**Saccharomyces cerevisiae RRI2 (COP9 signalosome complex subunit 10)**

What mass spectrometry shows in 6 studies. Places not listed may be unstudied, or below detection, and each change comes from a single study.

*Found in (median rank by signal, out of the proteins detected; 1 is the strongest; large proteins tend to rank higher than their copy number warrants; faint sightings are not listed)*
  cultured cells [rank 2000 of 4100 (5 studies, 890 to 2500)]

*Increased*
  Saccharomyces cerevisiae chemostat cultures at dilution rate 0.2 per hour | nitrogen limitation (C/N 30) vs carbon limitation | 1.4-fold (n=2)
  Saccharomyces cerevisiae chemostat cultures at dilution rate 0.2 per hour | nitrogen limitation (C/N 50) vs carbon limitation | 1.5-fold (n=2)

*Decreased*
  Saccharomyces cerevisiae cells grown in synthetic complete glucose medium | ups1Δ vs wild type | 1.7-fold (n=4)
  Saccharomyces cerevisiae cells | ethanol vs glucose as carbon source, wild type | 1.8-fold (n=4)